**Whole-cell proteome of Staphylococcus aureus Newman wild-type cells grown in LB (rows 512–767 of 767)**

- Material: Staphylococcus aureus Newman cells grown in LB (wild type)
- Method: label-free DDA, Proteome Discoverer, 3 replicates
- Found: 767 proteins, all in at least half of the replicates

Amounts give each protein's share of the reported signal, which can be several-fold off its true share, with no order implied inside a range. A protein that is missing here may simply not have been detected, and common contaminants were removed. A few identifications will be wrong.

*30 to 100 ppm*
gene,accession,protein name
acpS,Q2FF54,Holo-[acyl-carrier-protein] synthase
addB,Q2FIA9,ATP-dependent helicase/deoxyribonuclease subunit B
aldA,Q2G1J0,Putative aldehyde dehydrogenase AldA
araB,Q2FJ88,Ribulokinase
aroA,Q2FGX6,3-phosphoshikimate 1-carboxyvinyltransferase
aroE,A6QHD8,Shikimate dehydrogenase (NADP(+))
arsC,P0A006,Arsenate reductase
arsR,P30338,Arsenical resistance operon repressor
carB,Q6GHN2,Carbamoyl phosphate synthase large chain
clfA,Q53653,Clumping factor A
cls1,Q6GH88,Cardiolipin synthase 1
cvfC,Q2YY38,Conserved virulence factor C
dapH,A7X274,"2,3,4,5-tetrahydropyridine-2,6-dicarboxylate N-acetyltransferase"
dinG,Q6GGV4,3'-5' exonuclease DinG
dnaE,Q9F1K0,DNA polymerase III subunit alpha
dnaG,P63965,DNA primase
dnaK,A8Z4B9,Chaperone protein DnaK
egtUBC,A0A0H2XK79,Probable ergothioneine transporter EgtUBC
fnbA,Q2FE03,Fibronectin-binding protein A
folB,P64146,Dihydroneopterin aldolase
fur,P0A033,Ferric uptake regulation protein
gapA1,Q5HQV4,Glyceraldehyde-3-phosphate dehydrogenase 1
glcT,Q2YXW0,Protein GlcT
gltX,A6QEI0,Glutamate--tRNA ligase
gp46,A4ZFB2,Capsid assembly scaffolding protein
hemC,P64341,Porphobilinogen deaminase
hutG,Q2FVT2,Formimidoylglutamase
ileS,A6U113,Isoleucine--tRNA ligase
isaB,Q2FUX3,Immunodominant staphylococcal antigen B
isdI,Q6GKE0,Heme oxygenase (staphylobilin-producing) 2
lacE,Q99S77,PTS system lactose-specific EIICB component
lacF,Q6GEN8,PTS system lactose-specific EIIA component
ldhD,Q5HD29,D-lactate dehydrogenase
leuS,A6QHU1,Leucine--tRNA ligase
lexA,P65819,LexA repressor
ligA,Q5HEL8,DNA ligase
lytH,O32421,Probable cell wall amidase LytH
mcsB,Q2YSD7,Protein-arginine kinase
menB,Q5HH38,"1,4-dihydroxy-2-naphthoyl-CoA synthase"
merA,P0A0E5,Mercuric reductase
metE,A7WY46,5-methyltetrahydropteroyltriglutamate--homocysteine methyltransferase
mgt,A8YY46,Monofunctional glycosyltransferase
mraZ,O07319,Transcriptional regulator MraZ
msrA,Q5HG58,Peptide methionine sulfoxide reductase MsrA
mutL,Q6G9R7,DNA mismatch repair protein MutL
mutS,Q2FYZ9,DNA mismatch repair protein MutS
MW1787,Q8NVV4,UPF0754 membrane protein MW1787
nanA,Q2YVB1,N-acetylneuraminate lyase
nfrA,Q99WJ6,NADPH-dependent oxidoreductase
nnrD,Q2G2P8,ADP-dependent (S)-NAD(P)H-hydrate dehydratase
nos,P0A004,Nitric oxide synthase oxygenase
odhA,A6U1N4,2-oxoglutarate dehydrogenase E1 component
P55177,P55177,Hydrolase in agr operon
panC,A8Z3J8,Pantothenate synthetase
perR,Q99T18,Peroxide-responsive repressor PerR
potA,Q6GHY6,Spermidine/putrescine import ATP-binding protein PotA
purN,Q5HH12,Phosphoribosylglycinamide formyltransferase
recF,P68864,DNA replication and repair protein RecF
ribH,P0C600,"6,7-dimethyl-8-ribityllumazine synthase"
rnhC,Q2FHU1,Ribonuclease HIII
rnmV,Q2G0T1,Ribonuclease M5
rnz,Q2FY67,Ribonuclease Z
rocD,Q5HQK4,Ornithine aminotransferase
rpiA,Q6GE99,Ribose-5-phosphate isomerase A
rplL,A6QEJ2,Large ribosomal subunit protein bL12
rsgA,Q9KX08,Small ribosomal subunit biogenesis GTPase RsgA
ruvB,Q2FXT4,Holliday junction branch migration complex subunit RuvB
SAB1487c,Q2YT62,Putative pre-16S rRNA nuclease
SAB2052c,Q2YYH4,Probable uridylyltransferase SAB2052c
SACOL2570,Q5HCZ5,Putative acetyltransferase SACOL2570
SAOUHSC_00831,Q2G1T3,Organic hydroperoxide resistance protein-like
SAOUHSC_01044,Q2G2A2,UPF0223 protein SAOUHSC_01044
SAR1202,Q6GHK9,Uncharacterized protein SAR1202
SAR1364,Q6GH53,Uncharacterized protein SAR1364
SAR2210,Q6GEV3,Putative aldehyde dehydrogenase
SAS0552,Q6GBP3,UPF0741 protein SAS0552
SAS0791,Q6GB05,Probable nitronate monooxygenase
SAS1819,Q6G836,Uncharacterized RNA methyltransferase SAS1819
SaurJH1_1032,A6U0C0,Putative phosphoesterase SaurJH1_1032
SAUSA300_2130,Q2FEW1,Probable uridylyltransferase SAUSA300_2130
SAV0326,A0A0H3JQ59,Protein ADP-ribosyltransferase
SAV1005,Q99V86,UPF0738 protein SAV1005
SAV1215,P63921,Peptide deformylase-like
SAV1341,P60074,UPF0291 protein SAV1341
SAV1559,P67272,GTP cyclohydrolase 1 type 2 homolog
SAV2581,Q99R57,Uncharacterized hydrolase SAV2581
sbcD,Q8NWV2,Nuclease SbcCD subunit D
SERP0172,Q5HRM1,Putative TrmH family tRNA/rRNA methyltransferase
SERP0527,Q5HQM1,Type II NADH:quinone oxidoreductase
sfnaB,Q2FW72,Staphyloferrin A synthase
srrB,Q7A5H7,Sensor protein SrrB
tagX,Q5HI28,Putative glycosyltransferase TagX
tarA,Q8NXS7,N-acetylglucosaminyldiphosphoundecaprenol N-acetyl-beta-D-mannosaminyltransferase
tarD,Q2G2X2,Glycerol-3-phosphate cytidylyltransferase
tarI1,Q6GCL7,Ribitol-5-phosphate cytidylyltransferase 1
tcaR,Q9F4G3,HTH-type transcriptional regulator TcaR
tnpR,P18358,Transposon Tn552 resolvase
topA,Q2FHI8,DNA topoisomerase 1
trmB,Q9KWZ4,tRNA (guanine-N(7)-)-methyltransferase
truA,Q2FES0,tRNA pseudouridine synthase A
xseA,Q6GGH5,Exodeoxyribonuclease 7 large subunit
xseB,Q2FGL1,Exodeoxyribonuclease 7 small subunit
ybeY,Q6GGD0,Endoribonuclease YbeY

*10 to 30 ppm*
gene name,accession,protein
argG,Q8NXF2,Argininosuccinate synthase
aroD,A6QFB2,3-dehydroquinate dehydratase
bin3,P20384,Putative transposon Tn552 DNA-invertase bin3
cca,A8Z437,CCA-adding enzyme
clpX,Q6G8Q1,ATP-dependent Clp protease ATP-binding subunit ClpX
copA,Q99R80,Copper-exporting P-type ATPase
crtN,Q5HCY9,"4,4'-diapophytoene desaturase (4,4'-diaponeurosporene-forming)"
dnaB,Q2FXP4,Replicative helicase loading/DNA remodeling protein DnaB
ecfA1,Q2FER7,Energy-coupling factor transporter ATP-binding protein EcfA1
ecfA2,Q2YYM5,Energy-coupling factor transporter ATP-binding protein EcfA2
fapR,A7X1J2,Transcription factor FapR
fbp,A6QK04,"Fructose-1,6-bisphosphatase class 3"
ftsL,Q2FZ95,Cell division protein FtsL
graX,Q2G0E1,Auxiliary protein GraX
hptR,Q2YV56,Transcriptional regulatory protein HptR
hutH,A8YYT1,Histidine ammonia-lyase
icaR,Q6G609,Biofilm operon icaADBC HTH-type negative transcriptional regulator IcaR
ilvC,Q2FF68,Ketol-acid reductoisomerase (NADP(+))
infB,Q2FHG9,Translation initiation factor IF-2
isdG,Q2FHU5,Heme oxygenase (staphylobilin-producing) 1
mazF,Q5HME7,Endoribonuclease MazF
menC,A0A0H2WWB5,o-succinylbenzoate synthase
metN2,Q2FZZ2,Methionine import ATP-binding protein MetN 2
miaA,A6QGK1,tRNA dimethylallyltransferase
mnhA1,Q2YWT4,Na(+)/H(+) antiporter subunit A1
mnhE1,A7X0F8,Na(+)/H(+) antiporter subunit E1
mnhG1,Q5HHD9,Na(+)/H(+) antiporter subunit G1
moaA,A6U3Z2,"GTP 3',8-cyclase"
moaC,Q2YYS2,Cyclic pyranopterin monophosphate synthase
moaE,Q5HDT6,Molybdopterin synthase catalytic subunit
mprF,Q6G9J9,Phosphatidylglycerol lysyltransferase
MW1070,Q8NX32,Purine nucleoside phosphorylase MW1070
nadD,Q2YT34,Probable nicotinate-nucleotide adenylyltransferase
nagB,A7WZ06,Glucosamine-6-phosphate deaminase
nreC,Q6GE42,Oxygen regulatory protein NreC
pstS,Q2YXX9,Phosphate-binding protein PstS
ptpB,Q2YUL3,Low molecular weight protein-tyrosine-phosphatase PtpB
queG,Q2FX88,Epoxyqueuosine reductase
rbsK,A0A0H2WZY4,Ribokinase
recR,Q6GJJ3,Recombination protein RecR
recX,Q6GFI4,Regulatory protein RecX
rlmH,P0A0N7,Ribosomal RNA large subunit methyltransferase H
rnhB,Q2FHJ4,Ribonuclease HII
rpmG2,Q5HPK7,Large ribosomal subunit protein bL33B
SA0636,P67337,UPF0178 protein SA0636
SACOL0785,Q5HHU8,Putative 5'(3')-deoxyribonucleotidase
SACOL0809,Q5HHS4,Uncharacterized membrane protein SACOL0809
SACOL1455,Q5HG01,Probable CtpA-like serine protease
SACOL1842,Q5HEY4,Putative membrane protein insertion efficiency factor
SACOL2339,Q5HDL2,Putative 3-methyladenine DNA glycosylase
SACOL2497,Q5HD65,Uncharacterized lipoprotein SACOL2497
SAOUHSC_00094,Q2G260,Uncharacterized protein SAOUHSC_00094
SAOUHSC_00158,Q2G1G5,PTS system MurNAc-GlcNAc-specific EIIBC component
SAOUHSC_02373,Q2FWC5,L-aspartate--L-methionine ligase
SAOUHSC_02465,Q2FW52,Uncharacterized hydrolase SAOUHSC_02465
SAOUHSC_02908,Q2FV31,Probable ketoamine kinase SAOUHSC_02908
SAR1027,Q6GI30,Putative acetyltransferase SAR1027
SAR1410,Q6GH10,Uncharacterized hydrolase SAR1410
sarV,Q6GEG7,HTH-type transcriptional regulator SarV
SAS0691,Q6GBA4,Putative lipid kinase SAS0691
sasF,Q2FUW9,Surface protein F
sasG,Q2G2B2,Surface protein G
SaurJH1_1320,A6U155,UPF0122 protein SaurJH1_1320
SAUSA300_1847,Q2FFM9,Putative multidrug export ATP-binding/permease protein SAUSA300_1847
SAUSA300_2319,Q2FEC4,Ferredoxin--NADP reductase
SAUSA300_2518,Q2FDS6,Uncharacterized hydrolase SAUSA300_2518
SAV0324,A0A0H3JT43,Glycine cleavage system H-like protein
SAV0327,A0A0H3JX98,Lipoate--protein ligase 2
SAV2114,Q99SE4,UPF0340 protein SAV2114
sbi,Q5HDD7,Immunoglobulin-binding protein Sbi
scdA,Q5HJB7,Iron-sulfur cluster repair protein ScdA
sdrE,Q5HIB2,Serine-aspartate repeat-containing protein E
SERP1273,Q5HNJ5,Putative universal stress protein SERP1273
spsA,Q5HHC0,Inactive signal peptidase IA
spxH,Q5HH83,ClpXP adapter protein SpxH
tarI2,Q5HJC5,Ribitol-5-phosphate cytidylyltransferase 2
thiM,Q2FWG2,Hydroxyethylthiazole kinase
ugtP,Q6GAR0,Processive diacylglycerol beta-glucosyltransferase
uppP,Q6GBE7,Undecaprenyl-diphosphatase
ureG,Q2YYV2,Urease accessory protein UreG
vraS,Q7A2Q0,Sensor protein VraS
xerD,P0A0P1,Tyrosine recombinase XerD

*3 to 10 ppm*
gene,accession,protein
arcB,Q5HCR3,"Ornithine carbamoyltransferase, catabolic"
arlR,Q2YY03,Response regulator ArlR
arlS,Q2YY04,Signal transduction histidine-protein kinase ArlS
aroK,A8Z477,Shikimate kinase
azoR,Q99X11,FMN-dependent NADH:quinone oxidoreductase
betA,Q6G664,Oxygen-dependent choline dehydrogenase
blaR1,P18357,Regulatory protein BlaR1
capD,P39853,Capsular polysaccharide biosynthesis protein CapD
cat,P00485,Chloramphenicol acetyltransferase
chp,Q99SU8,Chemotaxis inhibitory protein
copZ,A6QK48,Copper chaperone CopZ
dapA,Q9EZ12,4-hydroxy-tetrahydrodipicolinate synthase
dapB,Q5HG24,4-hydroxy-tetrahydrodipicolinate reductase
ebh,Q2FH04,Extracellular matrix-binding protein ebh
fib,Q5HGS6,Fibrinogen-binding protein
flp,Q5HDB2,Protein flp
graS,A5IQL3,Sensor protein kinase GraS
hisC,Q2FIR7,Histidinol-phosphate aminotransferase
isdC,Q5HGV3,Iron-regulated surface determinant protein C
lacD,Q8NVC9,"Tagatose 1,6-diphosphate aldolase"
lacR,Q6GEN3,Lactose phosphotransferase system repressor
lgt,Q2YSG7,Phosphatidylglycerol--prolipoprotein diacylglyceryl transferase
lipL,Q2G0I9,Octanoyl-[GcvH]:protein N-octanoyltransferase
lspA,Q6GHN9,Lipoprotein signal peptidase
menE,P63526,2-succinylbenzoate--CoA ligase
mobA,Q2YYS7,Probable molybdenum cofactor guanylyltransferase
MW0302,Q8NYB7,Protein-ADP-ribose hydrolase
MW1109,Q8NX12,Uncharacterized protein MW1109
nanE,Q6GCF3,Putative N-acetylmannosamine-6-phosphate 2-epimerase
nreB,Q6GE41,Oxygen sensor histidine kinase NreB
NWMN_1357,A6QGZ7,UPF0398 protein NWMN_1357
pcp,Q6GDB4,Pyrrolidone-carboxylate peptidase
prmC,Q2FWE1,Release factor glutamine methyltransferase
psuG,Q8NYD0,Pseudouridine-5'-phosphate glycosidase
pxpA,Q8NW95,5-oxoprolinase subunit A
recG,Q5HGK6,ATP-dependent DNA helicase RecG
recU,Q8GN53,Holliday junction resolvase RecU
ribBA,Q99TA0,Riboflavin biosynthesis protein RibBA
rnpA,Q2FDE7,Ribonuclease P protein component
SA2275,Q7A3L1,Uncharacterized lipoprotein SA2275
SAB0444,Q2YVV0,Putative 4-diphosphocytidyl-2-C-methyl-D-erythritol kinase
SAB1275c,Q2YXZ9,Probable CtpA-like serine protease
SACOL2006,Q5HEH9,Uncharacterized leukocidin-like protein 2
saeS,Q840P7,Histidine protein kinase SaeS
SAOUHSC_02979,Q2G222,N-acetylmuramoyl-L-alanine amidase domain-containing protein SAOUHSC_02979
SAR2389,Q6GEC9,Putative 2-hydroxyacid dehydrogenase SAR2389
SAR2654,Q6GDM7,UPF0291 protein SAR2654
sarS,Q5HJQ7,HTH-type transcriptional regulator SarS
sarX,Q99VV3,HTH-type transcriptional regulator SarX
SAS2155,Q6G757,Uncharacterized HTH-type transcriptional regulator SAS2155
SAUSA300_0957,Q2FI23,Uncharacterized protein SAUSA300_0957
sbcC,Q8NWV1,Nuclease SbcCD subunit C
SERP2443,Q5HKA6,Uncharacterized lipoprotein SERP2443
sle1,Q2FJH7,N-acetylmuramoyl-L-alanine amidase sle1
sspP,Q5HEL3,Staphopain A
tarB,Q2G2X4,Teichoic acid glycerol-phosphate primase
thrB,P65229,Homoserine kinase

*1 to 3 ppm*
gene,accession,name
agrA,Q931H9,Accessory gene regulator A
cap5A,P95695,Capsular polysaccharide type 5 biosynthesis protein cap5A
cobB,Q53700,NAD-dependent protein deacetylase
crtM,Q5HCY8,"4,4'-diapophytoene synthase"
hrcA,A7X2Y4,Heat-inducible transcription repressor HrcA
hutU,Q5HDM6,Urocanate hydratase
lytS,Q2YV68,Sensor histidine kinase/phosphatase LytS
mupG,A0A0H2XHV5,6-phospho-N-acetylmuramidase
SAS2373,Q6G6I8,Uncharacterized lipoprotein SAS2373
SAV2004,Q99SN8,Uncharacterized leukocidin-like protein 1
SAV2496/SAV2497,Q931E9,Putative surface protein SAV2496/SAV2497
sdrC,Q6GBS6,Serine-aspartate repeat-containing protein C
tmcAL,Q2YX99,tRNA(Met) cytidine acetate ligase

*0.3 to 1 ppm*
gene,protein id,description
SERP0500,Q5HQP8,Iron-sulfur cluster assembly SufBD family protein SERP0500